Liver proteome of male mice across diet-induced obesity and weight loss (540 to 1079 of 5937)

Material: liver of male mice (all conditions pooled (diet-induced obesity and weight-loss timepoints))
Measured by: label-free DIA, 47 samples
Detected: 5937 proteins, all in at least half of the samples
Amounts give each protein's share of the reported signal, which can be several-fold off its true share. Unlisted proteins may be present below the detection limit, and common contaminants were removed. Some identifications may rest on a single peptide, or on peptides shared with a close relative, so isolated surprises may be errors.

| gene | abundance (ppm) | found in |
| --- | --- | --- |
| Psma4 | 310 | 47/47 |
| Has1 | 310 | 47/47 |
| Eif3j1 | 310 | 47/47 |
| Ganab | 310 | 47/47 |
| Rps26 | 310 | 47/47 |
| Sec61a1 | 310 | 47/47 |
| Psma1 | 310 | 47/47 |
| Ube2n | 310 | 47/47 |
| Lman1 | 310 | 47/47 |
| Rps24 | 310 | 47/47 |
| Stip1 | 310 | 47/47 |
| Ywhaq | 310 | 47/47 |
| Cyp4a12a | 310 | 47/47 |
| Myl9 | 310 | 47/47 |
| Ddx39b | 310 | 47/47 |
| Lmf2 | 310 | 47/47 |
| Cct2 | 300 | 47/47 |
| Ndufb10 | 300 | 47/47 |
| C3 | 300 | 47/47 |
| Gstm2 | 300 | 47/47 |
| Pter | 300 | 47/47 |
| Mtch2 | 300 | 47/47 |
| Pcbp2 | 300 | 47/47 |
| Txnl1 | 300 | 47/47 |
| Hebp1 | 300 | 47/47 |
| Kyat3 | 300 | 47/47 |
| Mug1 | 300 | 47/47 |
| Sephs2 | 300 | 47/47 |
| Rrbp1 | 300 | 47/47 |
| Sult1d1 | 300 | 47/47 |
| Eif4h | 300 | 47/47 |
| Ptbp1 | 300 | 47/47 |
| Mup3 | 300 | 47/47 |
| Hnrnpm | 290 | 47/47 |
| Rpl39 | 290 | 47/47 |
| Aass | 290 | 47/47 |
| Dars1 | 290 | 47/47 |
| Rpl29 | 290 | 47/47 |
| Gnb2 | 290 | 47/47 |
| Rpl30 | 290 | 47/47 |
| Actr3 | 290 | 47/47 |
| Ndufa2 | 290 | 47/47 |
| Hsd3b3 | 290 | 47/47 |
| Uqcrq | 290 | 47/47 |
| Slc25a11 | 290 | 47/47 |
| Snd1 | 290 | 47/47 |
| Hagh | 290 | 47/47 |
| Hnrnpd | 290 | 47/47 |
| Rpl23 | 290 | 47/47 |
| Hacd3 | 280 | 47/47 |
| Hsd3b5 | 280 | 46/47 |
| Hsd17b12 | 280 | 47/47 |
| Nherf1 | 280 | 47/47 |
| Agxt2 | 280 | 47/47 |
| Cpt1a | 280 | 47/47 |
| Slc25a20 | 280 | 47/47 |
| Ctsb | 280 | 47/47 |
| Hmgb1 | 280 | 47/47 |
| Tars1 | 280 | 47/47 |
| Hsd17b10 | 280 | 47/47 |
| Ttc36 | 280 | 47/47 |
| Sqor | 280 | 47/47 |
| Gckr | 280 | 47/47 |
| Abat | 280 | 47/47 |
| Macroh2a1 | 280 | 47/47 |
| Fxyd1 | 280 | 47/47 |
| Ndufb5 | 280 | 47/47 |
| Gstk1 | 280 | 47/47 |
| Nono | 280 | 47/47 |
| Actb | 280 | 47/47 |
| Lactb2 | 280 | 47/47 |
| Fkbp2 | 280 | 47/47 |
| Yars1 | 280 | 47/47 |
| Hal | 270 | 47/47 |
| Pzp | 270 | 47/47 |
| Hsd17b11 | 270 | 47/47 |
| Pcca | 270 | 47/47 |
| Fus | 270 | 47/47 |
| Garem2 | 270 | 47/47 |
| Myh10 | 270 | 47/47 |
| Nat8f2 | 270 | 47/47 |
| Srsf3 | 270 | 47/47 |
| Ggcx | 270 | 47/47 |
| Ttpa | 270 | 47/47 |
| Q91V76 | 270 | 47/47 |
| Ndufa7 | 270 | 47/47 |
| Pnp | 270 | 47/47 |
| Psma5 | 270 | 47/47 |
| Cmbl | 270 | 47/47 |
| Psma3 | 260 | 47/47 |
| Anp32a | 260 | 47/47 |
| Psma6 | 260 | 47/47 |
| Rpl5 | 260 | 47/47 |
| Cpox | 260 | 47/47 |
| Rps5 | 260 | 47/47 |
| Mtarc1 | 260 | 47/47 |
| Tpp1 | 260 | 47/47 |
| Gstt2 | 260 | 47/47 |
| Cyp1a2 | 260 | 47/47 |
| Psmb1 | 260 | 47/47 |
| Pdia5 | 260 | 47/47 |
| Coasy | 260 | 47/47 |
| Slc25a10 | 260 | 47/47 |
| Cyp2c29 | 260 | 47/47 |
| Echdc1 | 260 | 47/47 |
| Sfxn1 | 250 | 47/47 |
| Nudt7 | 250 | 47/47 |
| Anxa4 | 250 | 47/47 |
| Plec | 250 | 47/47 |
| Pnpo | 250 | 47/47 |
| Atp5pf | 250 | 47/47 |
| Asgr1 | 250 | 47/47 |
| Pon3 | 250 | 47/47 |
| Kyat1 | 250 | 47/47 |
| Psmb2 | 250 | 47/47 |
| Ndufv2 | 250 | 47/47 |
| Prodh | 250 | 47/47 |
| H2-K1 | 250 | 47/47 |
| Scrib | 250 | 47/47 |
| Ndufb11 | 250 | 47/47 |
| Pa2g4 | 250 | 47/47 |
| Ywhah | 250 | 47/47 |
| Acad8 | 250 | 47/47 |
| Iah1 | 250 | 47/47 |
| Glod4 | 250 | 47/47 |
| Acy3 | 250 | 47/47 |
| Mpc1 | 240 | 47/47 |
| Rps27l | 240 | 47/47 |
| Capza1 | 240 | 47/47 |
| Cndp2 | 240 | 47/47 |
| Psma2 | 240 | 47/47 |
| Shmt1 | 240 | 47/47 |
| Nars1 | 240 | 47/47 |
| Hibch | 240 | 47/47 |
| Pgls | 240 | 47/47 |
| Slc25a15 | 240 | 47/47 |
| Ndufa12 | 240 | 47/47 |
| Bckdha | 240 | 47/47 |
| Erp29 | 240 | 47/47 |
| Uba1 | 240 | 47/47 |
| Hdlbp | 240 | 47/47 |
| Eppk1 | 240 | 47/47 |
| Ech1 | 240 | 47/47 |
| Lamp2 | 240 | 47/47 |
| C1qbp | 240 | 47/47 |
| Abcb11 | 240 | 47/47 |
| Ndufs7 | 240 | 47/47 |
| Capza2 | 230 | 47/47 |
| Hsd17b8 | 230 | 47/47 |
| Bcap31 | 230 | 47/47 |
| Igkc | 230 | 47/47 |
| Immt | 230 | 47/47 |
| Psmb5 | 230 | 47/47 |
| Npm1 | 230 | 47/47 |
| Dhfr | 230 | 47/47 |
| Dhcr24 | 230 | 47/47 |
| Xylb | 230 | 47/47 |
| Glyctk | 230 | 47/47 |
| Gm4952 | 230 | 47/47 |
| Txnrd1 | 230 | 47/47 |
| Iigp1 | 230 | 47/47 |
| Pdhb | 230 | 47/47 |
| Rpl36 | 230 | 47/47 |
| Rpl3 | 230 | 47/47 |
| Tmem254 | 230 | 47/47 |
| Cttn | 230 | 47/47 |
| H2-Aa | 230 | 37/47 |
| Actn2 | 230 | 47/47 |
| Rpl34 | 230 | 47/47 |
| St13 | 230 | 47/47 |
| Man2a1 | 230 | 47/47 |
| P01878 | 220 | 47/47 |
| Arfgap2 | 220 | 47/47 |
| Bbox1 | 220 | 47/47 |
| Lonp1 | 220 | 47/47 |
| Trap1 | 220 | 47/47 |
| Nipsnap3b | 220 | 47/47 |
| Dcps | 220 | 47/47 |
| Vapb | 220 | 47/47 |
| Gc | 220 | 47/47 |
| Prdx4 | 220 | 47/47 |
| Dlat | 220 | 47/47 |
| Serbp1 | 220 | 47/47 |
| Fkbp1a | 220 | 47/47 |
| Fth1 | 220 | 47/47 |
| Rab18 | 220 | 47/47 |
| Kars1 | 220 | 47/47 |
| Gatd3 | 220 | 47/47 |
| Capzb | 220 | 47/47 |
| Pmpcb | 220 | 47/47 |
| Acaca | 220 | 47/47 |
| Ndufa9 | 220 | 47/47 |
| Scd1 | 220 | 47/47 |
| Pcbd2 | 220 | 47/47 |
| Arf4 | 220 | 47/47 |
| Gpd1l | 220 | 47/47 |
| Sec23a | 220 | 47/47 |
| Xdh | 220 | 47/47 |
| Acot12 | 220 | 47/47 |
| Uso1 | 210 | 47/47 |
| Fgb | 210 | 47/47 |
| Psmc3 | 210 | 47/47 |
| Cox6a1 | 210 | 47/47 |
| H1-2 | 210 | 47/47 |
| Tcp1 | 210 | 47/47 |
| Cct6a | 210 | 47/47 |
| Acbd5 | 210 | 47/47 |
| Ldhd | 210 | 47/47 |
| Ddx3x | 210 | 47/47 |
| Pccb | 210 | 47/47 |
| Ap2a2 | 210 | 47/47 |
| Sec31a | 210 | 47/47 |
| Coq8a | 210 | 47/47 |
| Mccc1 | 200 | 47/47 |
| Naxe | 200 | 47/47 |
| Cyp2c50 | 200 | 47/47 |
| Iqgap2 | 200 | 47/47 |
| Tagln2 | 200 | 47/47 |
| Srsf6 | 200 | 47/47 |
| Ndufc2 | 200 | 47/47 |
| Ssr3 | 200 | 47/47 |
| Hspa4 | 200 | 47/47 |
| Fn1 | 200 | 47/47 |
| Hnrnpf | 200 | 47/47 |
| Rap1a | 200 | 47/47 |
| Snrpd3 | 200 | 47/47 |
| Tmem14c | 200 | 47/47 |
| Lipa | 200 | 47/47 |
| Isoc2a | 200 | 47/47 |
| Mvp | 200 | 47/47 |
| Dnpep | 200 | 47/47 |
| Wdr1 | 200 | 47/47 |
| Psmb3 | 200 | 47/47 |
| Hao1 | 200 | 47/47 |
| Copb2 | 200 | 47/47 |
| Baz1b | 200 | 47/47 |
| Isoc1 | 200 | 47/47 |
| Cct7 | 190 | 47/47 |
| Ppp2r1a | 190 | 47/47 |
| Atic | 190 | 47/47 |
| Ugt3a2 | 190 | 47/47 |
| Pef1 | 190 | 47/47 |
| Rpl32 | 190 | 47/47 |
| Acp1 | 190 | 47/47 |
| Cand1 | 190 | 47/47 |
| Cct4 | 190 | 47/47 |
| Mt-Cyb | 190 | 47/47 |
| Rnh1 | 190 | 47/47 |
| Ap2m1 | 190 | 47/47 |
| Gpt2 | 190 | 47/47 |
| Slc10a1 | 190 | 47/47 |
| Vapa | 190 | 47/47 |
| Rbp4 | 190 | 47/47 |
| Anxa7 | 190 | 47/47 |
| Psmd14 | 190 | 47/47 |
| Gamt | 190 | 47/47 |
| Arl6ip1 | 190 | 47/47 |
| Slc25a22 | 190 | 47/47 |
| Myl12b | 190 | 47/47 |
| Naca | 190 | 47/47 |
| Fabp2 | 190 | 47/47 |
| Aldh5a1 | 190 | 47/47 |
| Hnrnph1 | 190 | 47/47 |
| Cyp2c40 | 190 | 47/47 |
| Sh3bgrl | 190 | 47/47 |
| Mtdh | 180 | 47/47 |
| Lpcat3 | 180 | 47/47 |
| Arpin | 180 | 47/47 |
| Atp2a2 | 180 | 47/47 |
| Uggt1 | 180 | 47/47 |
| Agmat | 180 | 47/47 |
| Serpina3m | 180 | 47/47 |
| Anxa2 | 180 | 47/47 |
| Dpyd | 180 | 47/47 |
| Glrx | 180 | 47/47 |
| Cct5 | 180 | 47/47 |
| Arcn1 | 180 | 47/47 |
| Lcp1 | 180 | 47/47 |
| Pcyox1 | 180 | 47/47 |
| Apeh | 180 | 47/47 |
| Psmc1 | 180 | 47/47 |
| Rab5a | 180 | 47/47 |
| Gstt3 | 180 | 47/47 |
| Oplah | 180 | 47/47 |
| Akr1b1 | 180 | 47/47 |
| Ptgr3 | 180 | 47/47 |
| Mtco1 | 180 | 47/47 |
| Srsf7 | 180 | 47/47 |
| Mif | 180 | 47/47 |
| Hprt1 | 180 | 47/47 |
| Idh3a | 180 | 47/47 |
| Rps29 | 180 | 47/47 |
| Ndufb4 | 170 | 47/47 |
| Psme2 | 170 | 47/47 |
| Usp5 | 170 | 47/47 |
| Pon1 | 170 | 47/47 |
| Chchd3 | 170 | 47/47 |
| Drg1 | 170 | 47/47 |
| Psmc5 | 170 | 47/47 |
| Hdgf | 170 | 47/47 |
| Gss | 170 | 47/47 |
| Atox1 | 170 | 47/47 |
| Psmd7 | 170 | 47/47 |
| Cyp2d11 | 170 | 47/47 |
| Creg1 | 170 | 47/47 |
| Srsf1 | 170 | 47/47 |
| Gsr | 170 | 47/47 |
| Cnpy2 | 170 | 47/47 |
| Copb1 | 170 | 47/47 |
| Hykk | 170 | 47/47 |
| Dnajc3 | 170 | 47/47 |
| Gchfr | 170 | 47/47 |
| Sdhd | 170 | 47/47 |
| Ndufs5 | 170 | 47/47 |
| Psmb4 | 170 | 47/47 |
| Tpt1 | 170 | 47/47 |
| Cyp2c70 | 170 | 47/47 |
| Bsg | 170 | 47/47 |
| Sult2a1 | 170 | 47/47 |
| B2m | 170 | 47/47 |
| Elmod2 | 170 | 47/47 |
| Ndufa5 | 170 | 47/47 |
| Mmut | 170 | 47/47 |
| H2-D1 | 170 | 47/47 |
| Grpel1 | 170 | 47/47 |
| Serpinc1 | 170 | 47/47 |
| Cpne3 | 170 | 47/47 |
| Gnpnat1 | 170 | 47/47 |
| Ak4 | 170 | 47/47 |
| Mpdu1 | 160 | 47/47 |
| Sfxn2 | 160 | 47/47 |
| Atp5f1e | 160 | 47/47 |
| Etf1 | 160 | 47/47 |
| Erp44 | 160 | 47/47 |
| Rab7a | 160 | 47/47 |
| Ide | 160 | 47/47 |
| Thnsl2 | 160 | 47/47 |
| Acadsb | 160 | 47/47 |
| Clybl | 160 | 47/47 |
| Psmc2 | 160 | 47/47 |
| Vars1 | 160 | 47/47 |
| Pmm2 | 160 | 47/47 |
| Eif3c | 160 | 47/47 |
| Erap1 | 160 | 47/47 |
| Ppm1g | 160 | 47/47 |
| Acss2 | 160 | 47/47 |
| Eif2b4 | 160 | 47/47 |
| Psmd12 | 160 | 47/47 |
| Srprb | 160 | 47/47 |
| Pfkfb1 | 160 | 47/47 |
| Fis1 | 160 | 47/47 |
| Aars1 | 160 | 47/47 |
| Cnrip1 | 160 | 47/47 |
| Eif3l | 160 | 47/47 |
| Apoo | 160 | 47/47 |
| Apob | 160 | 47/47 |
| Gpd2 | 160 | 47/47 |
| FAM120A | 160 | 47/47 |
| Fabp5 | 160 | 47/47 |
| Sec11a | 160 | 47/47 |
| Ptgr2 | 160 | 47/47 |
| Ube2l3 | 160 | 47/47 |
| Vps35 | 160 | 47/47 |
| Slc38a3 | 160 | 47/47 |
| Pgm3 | 160 | 47/47 |
| Nampt | 160 | 47/47 |
| Fech | 160 | 47/47 |
| Ndufa6 | 160 | 47/47 |
| Cops4 | 160 | 47/47 |
| Abhd6 | 160 | 47/47 |
| Psmb7 | 160 | 47/47 |
| Snx3 | 160 | 47/47 |
| Arpc5 | 160 | 47/47 |
| Hnrnpa1 | 160 | 47/47 |
| Ehd3 | 160 | 47/47 |
| Shpk | 160 | 47/47 |
| Tpmt | 150 | 47/47 |
| Rhoa | 150 | 47/47 |
| Eif3a | 150 | 47/47 |
| Nat8f1 | 150 | 47/47 |
| Psmd6 | 150 | 47/47 |
| Rab14 | 150 | 47/47 |
| Vwa8 | 150 | 47/47 |
| Manf | 150 | 47/47 |
| Ndufb7 | 150 | 47/47 |
| Mrpl12 | 150 | 47/47 |
| Pdxk | 150 | 47/47 |
| Skp1 | 150 | 47/47 |
| Nup210l | 150 | 45/47 |
| Mpst | 150 | 47/47 |
| Ppa2 | 150 | 47/47 |
| Srm | 150 | 47/47 |
| Hsdl2 | 150 | 47/47 |
| Agpat2 | 150 | 47/47 |
| Psmd13 | 150 | 47/47 |
| Lgsn | 150 | 47/47 |
| Clta | 150 | 47/47 |
| Atp5mj | 150 | 47/47 |
| Ces1c | 150 | 47/47 |
| Cyp4f14 | 150 | 47/47 |
| Ptpn6 | 150 | 47/47 |
| Eif6 | 150 | 47/47 |
| Ociad1 | 150 | 47/47 |
| Nit1 | 150 | 47/47 |
| Rps21 | 150 | 47/47 |
| Paics | 150 | 47/47 |
| Lman2 | 150 | 47/47 |
| Ahsa1 | 150 | 47/47 |
| Eprs1 | 150 | 47/47 |
| Sars1 | 150 | 47/47 |
| Gls2 | 150 | 47/47 |
| Mtnd1 | 150 | 47/47 |
| Vcl | 150 | 47/47 |
| Disp1 | 150 | 47/47 |
| Eif2s1 | 150 | 47/47 |
| Eif4g1 | 150 | 47/47 |
| Slc2a2 | 150 | 47/47 |
| Khdrbs1 | 150 | 47/47 |
| Syncrip | 150 | 47/47 |
| Rab2a | 150 | 47/47 |
| Plpbp | 150 | 47/47 |
| Entpd5 | 150 | 47/47 |
| Rps17 | 150 | 47/47 |
| Usp14 | 140 | 47/47 |
| Gpx4 | 140 | 47/47 |
| Rab5c | 140 | 47/47 |
| Actr2 | 140 | 47/47 |
| Nme3 | 140 | 47/47 |
| Sec61g | 140 | 47/47 |
| Phyh | 140 | 47/47 |
| Atp2a1 | 140 | 47/47 |
| Tmed9 | 140 | 47/47 |
| Pkm | 140 | 47/47 |
| Mccc2 | 140 | 47/47 |
| Sts | 140 | 47/47 |
| Cbr3 | 140 | 47/47 |
| Echdc3 | 140 | 47/47 |
| Pm20d1 | 140 | 47/47 |
| Ube2d3 | 140 | 47/47 |
| Fermt2 | 140 | 47/47 |
| Bckdhb | 140 | 47/47 |
| Cdc42 | 140 | 47/47 |
| Ddi2 | 140 | 47/47 |
| Dcxr | 140 | 47/47 |
| Dhcr7 | 140 | 47/47 |
| Mgst3 | 140 | 47/47 |
| Slc31a1 | 140 | 47/47 |
| Vps13c | 140 | 47/47 |
| Cluh | 140 | 47/47 |
| Cyp3a13 | 140 | 47/47 |
| Mogs | 140 | 47/47 |
| Atp1b1 | 140 | 47/47 |
| Psmd11 | 140 | 47/47 |
| Spcs3 | 140 | 47/47 |
| Papss2 | 140 | 47/47 |
| Acsm5 | 140 | 47/47 |
| Col6a1 | 140 | 47/47 |
| Crot | 140 | 47/47 |
| Hspa1b/Hspa1a | 140 | 47/47 |
| Prpf8 | 140 | 47/47 |
| Ndufs4 | 140 | 47/47 |
| Tardbp | 140 | 47/47 |
| Dglucy | 140 | 47/47 |
| Itih2 | 140 | 47/47 |
| Eif4a2 | 140 | 47/47 |
| Lrpprc | 140 | 47/47 |
| Naga | 140 | 47/47 |
| Fkbp4 | 140 | 47/47 |
| Acad9 | 140 | 47/47 |
| Lta4h | 140 | 47/47 |
| Nsdhl | 140 | 47/47 |
| Hdhd3 | 140 | 47/47 |
| Sepsecs | 140 | 47/47 |
| Dnaja1 | 140 | 47/47 |
| A1cf | 130 | 47/47 |
| Ap2b1 | 130 | 47/47 |
| Rars1 | 130 | 47/47 |
| Pfkm | 130 | 47/47 |
| Rps6ka1 | 130 | 47/47 |
| Ap2s1 | 130 | 47/47 |
| Gale | 130 | 47/47 |
| Tln1 | 130 | 47/47 |
| Hsd3b7 | 130 | 47/47 |
| Ppid | 130 | 47/47 |
| H1-5 | 130 | 47/47 |
| Sec23b | 130 | 47/47 |
| Chchd2 | 130 | 47/47 |
| Bpnt1 | 130 | 47/47 |
| Chordc1 | 130 | 47/47 |
| Asah1 | 130 | 47/47 |
| Faah | 130 | 47/47 |
| Scarb2 | 130 | 47/47 |
| Suox | 130 | 47/47 |
| Hnrnpl | 130 | 47/47 |
| Klhl40 | 130 | 45/47 |
| Atp6v0d1 | 130 | 47/47 |
| Psmc6 | 130 | 47/47 |
| Ndufb2 | 130 | 47/47 |
| Eif1 | 130 | 47/47 |
| Tmem33 | 130 | 47/47 |
| Mavs | 130 | 47/47 |
| Copg1 | 130 | 47/47 |
| Acad10 | 130 | 47/47 |
| Cbr4 | 130 | 47/47 |
| Aadat | 130 | 47/47 |
| Kpnb1 | 130 | 47/47 |
| Nadk2 | 130 | 47/47 |
| Coq9 | 130 | 47/47 |
| Supt5h | 130 | 47/47 |
| Coro1b | 130 | 47/47 |
| Gldc | 130 | 47/47 |
| Timm13 | 130 | 47/47 |
| Hrg | 130 | 47/47 |
| Iyd | 130 | 47/47 |
| Sfpq | 130 | 47/47 |
| Lmnb1 | 130 | 47/47 |
| Preb | 130 | 47/47 |
| Sumo3 | 130 | 47/47 |
| Pex11a | 130 | 47/47 |
| Rab1b | 130 | 47/47 |
| Dad1 | 130 | 47/47 |
| Fads1 | 130 | 47/47 |
| Sdhc | 130 | 47/47 |
| Hsd3b1 | 130 | 47/47 |
| Cyp2j5 | 130 | 47/47 |
| Ctsa | 130 | 47/47 |
| Gdi1 | 130 | 47/47 |
| Ddx1 | 130 | 47/47 |
| Eif3b | 120 | 47/47 |
| Surf4 | 120 | 47/47 |
| Abce1 | 120 | 47/47 |
| Dazap1 | 120 | 47/47 |
| Prep | 120 | 47/47 |
| Mbl2 | 120 | 47/47 |
| Psmf1 | 120 | 47/47 |
| Stbd1 | 120 | 47/47 |
| Tmed5 | 120 | 47/47 |
| Tmed2 | 120 | 47/47 |
| Idi1 | 120 | 47/47 |
| Mlycd | 120 | 47/47 |